**Polar metabolites in healthy human left ventricle**

Left ventricular muscle came from donor hearts that were suitable for transplantation but not used, from people who died of non-cardiac causes. The tissue was snap frozen right after harvest, extracted with methanol and chloroform, and measured with a targeted LC-MS/MS panel of central carbon and nucleotide metabolites.

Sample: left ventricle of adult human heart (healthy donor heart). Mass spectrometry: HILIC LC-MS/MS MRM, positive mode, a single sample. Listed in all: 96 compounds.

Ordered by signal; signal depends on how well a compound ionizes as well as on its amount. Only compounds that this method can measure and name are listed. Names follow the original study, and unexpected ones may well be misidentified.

1. Citric acid
2. Lactic acid
3. Malic acid
4. Succinic acid
5. Taurine
6. N-Acetylalanine
7. Glycerol 3-phosphate
8. Inosine
9. AMP
10. Glutathione disulfide
11. Fructose 6-phosphate
12. Glucose 6-phosphate
13. Hypoxanthine
14. 3-Methyl-2-oxobutyric acid
15. ADP
16. Fumaric acid
17. 2-Oxodecanoic acid
18. 2-Oxoglutaric acid
19. ATP
20. UDP-N-acetylglucosamine
21. 2-Oxobutyric acid
22. Phosphocreatine
23. Erythrose 4-phosphate
24. Dihydroxyacetone phosphate
25. Biotin
26. Ureidopropionic acid
27. Uridine
28. Guanosine
29. Isocitric acid
30. Pyrophosphate
31. Ascorbic acid
32. 5-Hydroxyindoleacetic acid
33. Xanthine
34. Aconitic acid
35. Uric acid
36. NADH
37. NAD+
38. Glyceraldehyde 3-phosphate
39. S-Adenosylhomocysteine
40. NADP+
41. Kynurenine
42. Orotic acid
43. GMP
44. Fructose 1,6-bisphosphate
45. 2-Ketohexanoic acid
46. Oxaloacetic acid
47. Malonic acid
48. 3-Phosphoglyceric acid
49. Xanthosine
50. 4-Aminobenzoic acid
51. Arachidonic acid
52. cAMP
53. 3-Hydroxybutyric acid
54. Acetyl-CoA
55. Ribose 5-phosphate
56. Fructose
57. Guanidinoacetic acid
58. Glyceraldehyde
59. Thiamine pyrophosphate
60. GDP
61. Saccharopine
62. Lipoic acid
63. Pyroglutamic acid
64. Phenyllactic acid
65. Cystine
66. Argininosuccinic acid
67. Uracil
68. Kynurenic acid
69. Cholesterol sulfate
70. NADPH
71. Taurodeoxycholic acid
72. 2-Methylacetoacetic acid
73. Allantoin
74. Glucono-1,5-lactone
75. Phosphoenolpyruvic acid
76. 3-Hydroxyanthranilic acid
77. 2-Aminoadipic acid
78. N-Carbamoylaspartic acid
79. Thymidine
80. Homogentisic acid
81. cGMP
82. HMG-CoA
83. Hyocholic acid
84. Folic acid
85. Malonyl-CoA
86. Mevalonic acid
87. Nicotinic acid
88. Coenzyme A
89. GTP
90. Succinyl-CoA
91. 3-Hydroxykynurenine
92. Cholic acid
93. CAR 5:0;DC
94. Acetoacetyl-CoA
95. Nicotinamide
96. 4-Hydroxyphenylacetic acid

Citric, malic and succinic acid lead the list alongside lactate and taurine, consistent with the heavy oxidative and glycolytic flux of heart muscle. AMP exceeds ADP and ATP, and inosine and hypoxanthine rank high, which points to adenine nucleotide breakdown during tissue handling. Signal intensity in targeted assays also depends on how well each compound ionizes, so ranks across compounds are approximate.